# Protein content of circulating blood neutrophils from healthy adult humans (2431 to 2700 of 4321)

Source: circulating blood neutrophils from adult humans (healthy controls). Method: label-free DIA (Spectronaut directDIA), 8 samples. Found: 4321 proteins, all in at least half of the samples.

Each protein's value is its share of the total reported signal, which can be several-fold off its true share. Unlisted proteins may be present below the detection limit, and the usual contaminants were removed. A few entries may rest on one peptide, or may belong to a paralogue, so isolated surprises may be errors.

- CBX1, Chromobox protein homolog 1; 5.2 ppm
- TNFRSF10C, Tumor necrosis factor receptor superfamily member 10C; 5.2 ppm
- SYNGR1, Synaptogyrin-1; 5.2 ppm
- NDUFS8, NADH dehydrogenase [ubiquinone] iron-sulfur protein 8, mitochondrial; 5.2 ppm
- PCTP, Phosphatidylcholine transfer protein; 5.2 ppm
- HINT3, Adenosine 5'-monophosphoramidase HINT3; 5.2 ppm
- CALU, Calumenin; 5.2 ppm
- CLCN7, H(+)/Cl(-) exchange transporter 7; 5.2 ppm
- ATP13A2, Polyamine-transporting ATPase 13A2; 5.1 ppm
- SCAMP3, Secretory carrier-associated membrane protein 3; 5.1 ppm
- HGSNAT, Heparan-alpha-glucosaminide N-acetyltransferase; 5.1 ppm
- APIP, Methylthioribulose-1-phosphate dehydratase; 5.1 ppm
- EMP3, Epithelial membrane protein 3; 5.1 ppm
- PNKP, Bifunctional polynucleotide phosphatase/kinase; 5.1 ppm
- GUK1, Guanylate kinase; 5.1 ppm
- TATDN1, Deoxyribonuclease TATDN1; 5.1 ppm
- SF3B4, Splicing factor 3B subunit 4; 5.1 ppm
- LMTK2, Serine/threonine-protein kinase LMTK2; 5.1 ppm
- CYP20A1, Cytochrome P450 20A1; 5.1 ppm
- ZRANB2, Zinc finger Ran-binding domain-containing protein 2; 5.1 ppm
- ARL6IP6, ADP-ribosylation factor-like protein 6-interacting protein 6; 5.1 ppm
- ALG2, Alpha-1,3/1,6-mannosyltransferase ALG2; 5.1 ppm
- CD58, Lymphocyte function-associated antigen 3; 5.1 ppm
- EEF1A2, Elongation factor 1-alpha 2; 5.1 ppm
- RASSF6, Ras association domain-containing protein 6; 5.1 ppm
- G3BP1, Ras GTPase-activating protein-binding protein 1; 5.1 ppm
- IKZF1, DNA-binding protein Ikaros; 5.1 ppm
- RAP1GDS1, Rap1 GTPase-GDP dissociation stimulator 1; 5.1 ppm
- CD74, HLA class II histocompatibility antigen gamma chain; 5.1 ppm
- LRRC40, Leucine-rich repeat-containing protein 40; 5 ppm
- OTULIN, Ubiquitin thioesterase otulin; 5 ppm
- HMGCL, Hydroxymethylglutaryl-CoA lyase, mitochondrial; 5 ppm
- BORCS6, BLOC-1-related complex subunit 6; 5 ppm
- SHMT2, Serine hydroxymethyltransferase, mitochondrial; 5 ppm
- SNAPIN, SNARE-associated protein Snapin; 5 ppm
- CDKN2AIP, CDKN2A-interacting protein; 5 ppm
- WNK1, Serine/threonine-protein kinase WNK1; 5 ppm
- ACOT13, Acyl-coenzyme A thioesterase 13; 5 ppm
- GATD1, Glutamine amidotransferase-like class 1 domain-containing protein 1; 5 ppm
- NUCKS1, Nuclear ubiquitous casein and cyclin-dependent kinase substrate 1; 5 ppm
- GBP1, Guanylate-binding protein 1; 5 ppm
- CEBPE, CCAAT/enhancer-binding protein epsilon; 5 ppm
- VKORC1L1, Vitamin K epoxide reductase complex subunit 1-like protein 1; 5 ppm
- JPT1, Jupiter microtubule associated homolog 1; 5 ppm
- SOS2, Son of sevenless homolog 2; 5 ppm
- TMC8, Transmembrane channel-like protein 8; 5 ppm
- P2RY13, P2Y purinoceptor 13; 5 ppm
- SELENOF, Selenoprotein F; 5 ppm
- RAE1, mRNA export factor RAE1; 5 ppm
- DENND10, DENN domain-containing protein 10; 5 ppm
- USP3, Ubiquitin carboxyl-terminal hydrolase 3; 5 ppm
- MROH1, Maestro heat-like repeat-containing protein family member 1; 4.9 ppm
- RPS6KA5, Ribosomal protein S6 kinase alpha-5; 4.9 ppm
- IGSF6, Immunoglobulin superfamily member 6; 4.9 ppm
- IL17RA, Interleukin-17 receptor A; 4.9 ppm
- RABIF, Guanine nucleotide exchange factor MSS4; 4.9 ppm
- CWF19L1, CWF19-like protein 1; 4.9 ppm
- RALGAPB, Ral GTPase-activating protein subunit beta; 4.9 ppm
- GALK2, N-acetylgalactosamine kinase; 4.9 ppm
- UCHL5, Ubiquitin carboxyl-terminal hydrolase isozyme L5; 4.9 ppm
- UBAP2L, Ubiquitin-associated protein 2-like; 4.9 ppm
- CGGBP1, CGG triplet repeat-binding protein 1; 4.9 ppm
- EIF2B1, Translation initiation factor eIF2B subunit alpha; 4.9 ppm
- CNOT1, CCR4-NOT transcription complex subunit 1; 4.9 ppm
- CDC42SE2, CDC42 small effector protein 2; 4.9 ppm
- NAXE, NAD(P)H-hydrate epimerase; 4.9 ppm
- IFIT2, Interferon-induced protein with tetratricopeptide repeats 2; 4.8 ppm
- OSGEP, tRNA N6-adenosine threonylcarbamoyltransferase; 4.8 ppm
- ARHGAP26, Rho GTPase-activating protein 26; 4.8 ppm
- HDDC2, 5'-deoxynucleotidase HDDC2; 4.8 ppm
- CTPS2, CTP synthase 2; 4.8 ppm
- SF3A2, Splicing factor 3A subunit 2; 4.8 ppm
- ASMTL, Probable bifunctional dTTP/UTP pyrophosphatase/methyltransferase protein; 4.8 ppm
- PPP6R3, Serine/threonine-protein phosphatase 6 regulatory subunit 3; 4.8 ppm
- RRBP1, Ribosome-binding protein 1; 4.8 ppm
- WBP11, WW domain-binding protein 11; 4.8 ppm
- BORCS5, BLOC-1-related complex subunit 5; 4.8 ppm
- FAM162A, Protein FAM162A; 4.8 ppm
- KIF13A, Kinesin-like protein KIF13A; 4.8 ppm
- RPLP1, Large ribosomal subunit protein P1; 4.8 ppm
- MSRB1, Methionine-R-sulfoxide reductase B1; 4.8 ppm
- TMBIM6, Bax inhibitor 1; 4.8 ppm
- NADK2, NAD kinase 2, mitochondrial; 4.7 ppm
- ARRDC1, Arrestin domain-containing protein 1; 4.7 ppm
- PPIH, Peptidyl-prolyl cis-trans isomerase H; 4.7 ppm
- GGA1, ADP-ribosylation factor-binding protein GGA1; 4.7 ppm
- ZNF22, Zinc finger protein 22; 4.7 ppm
- OSBPL11, Oxysterol-binding protein-related protein 11; 4.7 ppm
- SMDT1, Essential MCU regulator, mitochondrial; 4.7 ppm
- PPP3R1, Calcineurin subunit B type 1; 4.7 ppm
- STOML2, Stomatin-like protein 2, mitochondrial; 4.7 ppm
- MAP4, Microtubule-associated protein 4; 4.7 ppm
- RUSF1, RUS family member 1; 4.7 ppm
- INPP1, Inositol polyphosphate 1-phosphatase; 4.7 ppm
- PSMB5, Proteasome subunit beta type-5; 4.7 ppm
- SLC25A1, Tricarboxylate transport protein, mitochondrial; 4.7 ppm
- PAXBP1, PAX3- and PAX7-binding protein 1; 4.7 ppm
- METAP1, Methionine aminopeptidase 1; 4.7 ppm
- GDAP2, Ganglioside-induced differentiation-associated protein 2; 4.7 ppm
- CDK5, Cyclin-dependent kinase 5; 4.7 ppm
- NDRG3, Protein NDRG3; 4.7 ppm
- PSEN1, Presenilin-1; 4.7 ppm
- RBM4, RNA-binding protein 4; 4.7 ppm
- SMAD2, Mothers against decapentaplegic homolog 2; 4.6 ppm
- INTS3, Integrator complex subunit 3; 4.6 ppm
- NXF1, Nuclear RNA export factor 1; 4.6 ppm
- ARHGAP17, Rho GTPase-activating protein 17; 4.6 ppm
- VPS37B, Vacuolar protein sorting-associated protein 37B; 4.6 ppm
- TOR1B, Torsin-1B; 4.6 ppm
- HECTD1, E3 ubiquitin-protein ligase HECTD1; 4.6 ppm
- NFYC, Nuclear transcription factor Y subunit gamma; 4.6 ppm
- PFDN1, Prefoldin subunit 1; 4.6 ppm
- RPS27L, Ribosomal protein eS27-like; 4.6 ppm
- MBP, Myelin basic protein; 4.6 ppm
- STX5, Syntaxin-5; 4.6 ppm
- DUSP3, Dual specificity protein phosphatase 3; 4.6 ppm
- CD300LF, CMRF35-like molecule 1; 4.6 ppm
- SLMAP, Sarcolemmal membrane-associated protein; 4.6 ppm
- XRCC1, DNA repair protein XRCC1; 4.6 ppm
- NRDC, Nardilysin; 4.5 ppm
- NAA10, N-alpha-acetyltransferase 10; 4.5 ppm
- VMP1, Vacuole membrane protein 1; 4.5 ppm
- ABCD3, ATP-binding cassette sub-family D member 3; 4.5 ppm
- MTMR14, Phosphatidylinositol-3,5-bisphosphate 3-phosphatase MTMR14; 4.5 ppm
- UBE4A, Ubiquitin conjugation factor E4 A; 4.5 ppm
- DERPC, Decreased expression in renal and prostate cancer protein; 4.5 ppm
- RFC2, Replication factor C subunit 2; 4.5 ppm
- HIP1R, Huntingtin-interacting protein 1-related protein; 4.5 ppm
- SMARCE1, SWI/SNF-related matrix-associated actin-dependent regulator of chromatin subfamily E member 1; 4.5 ppm
- TNFAIP6, Tumor necrosis factor-inducible gene 6 protein; 4.5 ppm
- VIPAS39, Spermatogenesis-defective protein 39 homolog; 4.5 ppm
- TPM1, Tropomyosin alpha-1 chain; 4.5 ppm
- CHUK, Inhibitor of nuclear factor kappa-B kinase subunit alpha; 4.5 ppm
- ARMC8, Armadillo repeat-containing protein 8; 4.5 ppm
- ASH2L, Set1/Ash2 histone methyltransferase complex subunit ASH2; 4.5 ppm
- VPS51, Vacuolar protein sorting-associated protein 51 homolog; 4.5 ppm
- SRP54, Signal recognition particle subunit SRP54; 4.5 ppm
- RIPK1, Receptor-interacting serine/threonine-protein kinase 1; 4.4 ppm
- HLA-F, HLA class I histocompatibility antigen, alpha chain F; 4.4 ppm
- POFUT1, GDP-fucose protein O-fucosyltransferase 1; 4.4 ppm
- GHDC, GH3 domain-containing protein; 4.4 ppm
- TRAPPC10, Trafficking protein particle complex subunit 10; 4.4 ppm
- PHC2, Polyhomeotic-like protein 2; 4.4 ppm
- MICU2, Calcium uptake protein 2, mitochondrial; 4.4 ppm
- PHYKPL, 5-phosphohydroxy-L-lysine phospho-lyase; 4.4 ppm
- SEC24A, Protein transport protein Sec24A; 4.4 ppm
- VPS8, Vacuolar protein sorting-associated protein 8 homolog; 4.4 ppm
- UBXN6, UBX domain-containing protein 6; 4.4 ppm
- PPM1G, Protein phosphatase 1G; 4.4 ppm
- TIA1, Cytotoxic granule associated RNA binding protein TIA1; 4.4 ppm
- NIPSNAP2, Protein NipSnap homolog 2; 4.4 ppm
- STAM2, Signal transducing adapter molecule 2; 4.4 ppm
- MON1B, Vacuolar fusion protein MON1 homolog B; 4.4 ppm
- ARHGEF7, Rho guanine nucleotide exchange factor 7; 4.4 ppm
- COPZ1, Coatomer subunit zeta-1; 4.3 ppm
- ITGB3, Integrin beta-3; 4.3 ppm
- RNASEL, 2-5A-dependent ribonuclease; 4.3 ppm
- FIP1L1, Pre-mRNA 3'-end-processing factor FIP1; 4.3 ppm
- MTDH, Protein LYRIC; 4.3 ppm
- TUBGCP2, Gamma-tubulin complex component 2; 4.3 ppm
- RAVER1, Ribonucleoprotein PTB-binding 1; 4.3 ppm
- PRRC1, Protein PRRC1; 4.3 ppm
- COMMD2, COMM domain-containing protein 2; 4.3 ppm
- PRKRA, Interferon-inducible double-stranded RNA-dependent protein kinase activator A; 4.3 ppm
- DGAT1, Diacylglycerol O-acyltransferase 1; 4.3 ppm
- CARD8, Caspase recruitment domain-containing protein 8; 4.3 ppm
- PIN4, Peptidyl-prolyl cis-trans isomerase NIMA-interacting 4; 4.3 ppm
- MPI, Mannose-6-phosphate isomerase; 4.3 ppm
- SNRPB2, U2 small nuclear ribonucleoprotein B''; 4.3 ppm
- GALNT2, Polypeptide N-acetylgalactosaminyltransferase 2; 4.2 ppm
- GORASP2, Golgi reassembly-stacking protein 2; 4.2 ppm
- ATOX1, Copper transport protein ATOX1; 4.2 ppm
- HECTD3, E3 ubiquitin-protein ligase HECTD3; 4.2 ppm
- GLG1, Golgi apparatus protein 1; 4.2 ppm
- H2AC4/H2AC25, Histone H2A type 1-B/E; 4.2 ppm
- SRM, Spermidine synthase; 4.2 ppm
- CRYZ, Quinone oxidoreductase; 4.2 ppm
- SLC25A13, Electrogenic aspartate/glutamate antiporter SLC25A13, mitochondrial; 4.2 ppm
- CYRIA, CYFIP-related Rac1 interactor A; 4.2 ppm
- HDAC6, Protein deacetylase HDAC6; 4.2 ppm
- CCS, Copper chaperone for superoxide dismutase; 4.2 ppm
- IK, Protein Red; 4.2 ppm
- NMNAT1, Nicotinamide/nicotinic acid mononucleotide adenylyltransferase 1; 4.2 ppm
- TRRAP, Transformation/transcription domain-associated protein; 4.2 ppm
- TM7SF3, Transmembrane 7 superfamily member 3; 4.2 ppm
- NDUFB9, NADH dehydrogenase [ubiquinone] 1 beta subcomplex subunit 9; 4.1 ppm
- EPN1, Epsin-1; 4.1 ppm
- TPMT, Thiopurine S-methyltransferase; 4.1 ppm
- EMC1, ER membrane protein complex subunit 1; 4.1 ppm
- WDR91, WD repeat-containing protein 91; 4.1 ppm
- MTMR6, Phosphatidylinositol-3,5-bisphosphate 3-phosphatase MTMR6; 4.1 ppm
- THUMPD1, THUMP domain-containing protein 1; 4.1 ppm
- NDUFB4, NADH dehydrogenase [ubiquinone] 1 beta subcomplex subunit 4; 4.1 ppm
- CD2AP, CD2-associated protein; 4.1 ppm
- TUBAL3, Tubulin alpha chain-like 3; 4.1 ppm
- PCBD1, Pterin-4-alpha-carbinolamine dehydratase; 4.1 ppm
- SHOC2, Leucine-rich repeat protein SHOC-2; 4.1 ppm
- GCLC, Glutamate--cysteine ligase catalytic subunit; 4.1 ppm
- PTPN9, Tyrosine-protein phosphatase non-receptor type 9; 4 ppm
- PDZD8, PDZ domain-containing protein 8; 4 ppm
- PPP1R2, Protein phosphatase inhibitor 2; 4 ppm
- DHRS7B, Dehydrogenase/reductase SDR family member 7B; 4 ppm
- SF3B6, Splicing factor 3B subunit 6; 4 ppm
- GOLGA2, Golgin subfamily A member 2; 4 ppm
- TIAL1, Nucleolysin TIAR; 4 ppm
- MKI67, Proliferation marker protein Ki-67; 4 ppm
- IDE, Insulin-degrading enzyme; 4 ppm
- SLC39A11, Zinc transporter ZIP11; 4 ppm
- XPO6, Exportin-6; 4 ppm
- TRPM2, Transient receptor potential cation channel subfamily M member 2; 4 ppm
- PARP14, Protein mono-ADP-ribosyltransferase PARP14; 4 ppm
- ACYP1, Acylphosphatase-1; 4 ppm
- BCL7C, B-cell CLL/lymphoma 7 protein family member C; 4 ppm
- REPS2, RalBP1-associated Eps domain-containing protein 2; 4 ppm
- NT5C3A, Cytosolic 5'-nucleotidase 3A; 4 ppm
- EFL1, Elongation factor-like GTPase 1; 4 ppm
- PATL1, Protein PAT1 homolog 1; 4 ppm
- PILRA, Paired immunoglobulin-like type 2 receptor alpha; 3.9 ppm
- HDAC2, Histone deacetylase 2; 3.9 ppm
- PURA, Transcriptional activator protein Pur-alpha; 3.9 ppm
- DNASE1L1, Deoxyribonuclease-1-like 1; 3.9 ppm
- SEL1L, Protein sel-1 homolog 1; 3.9 ppm
- ARL3, ADP-ribosylation factor-like protein 3; 3.9 ppm
- WDFY3, WD repeat and FYVE domain-containing protein 3; 3.9 ppm
- BUD31, Protein BUD31 homolog; 3.9 ppm
- P2RX1, P2X purinoceptor 1; 3.9 ppm
- CREBBP, CREB-binding protein; 3.9 ppm
- SERPINB9, Serpin B9; 3.9 ppm
- USP47, Ubiquitin carboxyl-terminal hydrolase 47; 3.9 ppm
- BLOC1S2, Biogenesis of lysosome-related organelles complex 1 subunit 2; 3.9 ppm
- TMEM192, Transmembrane protein 192; 3.8 ppm
- CMIP, C-Maf-inducing protein; 3.8 ppm
- ABRAXAS2, BRISC complex subunit Abraxas 2; 3.8 ppm
- MBD1, Methyl-CpG-binding domain protein 1; 3.8 ppm
- TRIM22, E3 ubiquitin-protein ligase TRIM22; 3.8 ppm
- TMEM179B, Transmembrane protein 179B; 3.8 ppm
- OSTC, Oligosaccharyltransferase complex subunit OSTC; 3.8 ppm
- STK17B, Serine/threonine-protein kinase 17B; 3.8 ppm
- PLAU, Urokinase-type plasminogen activator; 3.8 ppm
- HTATSF1, 17S U2 SnRNP complex component HTATSF1; 3.8 ppm
- CHKB, Choline/ethanolamine kinase; 3.8 ppm
- MT-ATP6, ATP synthase F(0) complex subunit a; 3.8 ppm
- RBX1, E3 ubiquitin-protein ligase RBX1; 3.8 ppm
- NDE1, Nuclear distribution protein nudE homolog 1; 3.8 ppm
- TYROBP, TYRO protein tyrosine kinase-binding protein; 3.8 ppm
- KIF2A, Kinesin-like protein KIF2A; 3.7 ppm
- ITGB1, Integrin beta-1; 3.7 ppm
- ATE1, Arginyl-tRNA--protein transferase 1; 3.7 ppm
- HTRA2, Serine protease HTRA2, mitochondrial; 3.7 ppm
- RAF1, RAF proto-oncogene serine/threonine-protein kinase; 3.7 ppm
- ATP6AP2, Renin receptor; 3.7 ppm
- YTHDF3, YTH domain-containing family protein 3; 3.7 ppm
- RUNX1, Runt-related transcription factor 1; 3.7 ppm
- CRYZL1, Quinone oxidoreductase-like protein 1; 3.7 ppm
- PIP4P1, Type 1 phosphatidylinositol 4,5-bisphosphate 4-phosphatase; 3.7 ppm
- CPSF3, Cleavage and polyadenylation specificity factor subunit 3; 3.7 ppm
- PPP2CA, Serine/threonine-protein phosphatase 2A catalytic subunit alpha isoform; 3.7 ppm
- NUP58, Nucleoporin p58/p45; 3.7 ppm
- PPT1, Palmitoyl-protein thioesterase 1; 3.7 ppm
- DNAJC7, DnaJ homolog subfamily C member 7; 3.6 ppm
- HDLBP, Vigilin; 3.6 ppm
- ACOT2/ACOT1, Acyl-coenzyme A thioesterase 2, mitochondrial; 3.6 ppm
- PFKP, ATP-dependent 6-phosphofructokinase, platelet type; 3.6 ppm
- NPEPL1, Probable aminopeptidase NPEPL1; 3.6 ppm
- SVIP, Small VCP/p97-interacting protein; 3.6 ppm
- SRA1, Steroid receptor RNA activator 1; 3.6 ppm
- RNF31, E3 ubiquitin-protein ligase RNF31; 3.6 ppm
- ZW10, Centromere/kinetochore protein zw10 homolog; 3.6 ppm
- SUPT6H, Transcription elongation factor SPT6; 3.6 ppm
- ABHD17B, Alpha/beta hydrolase domain-containing protein 17B; 3.6 ppm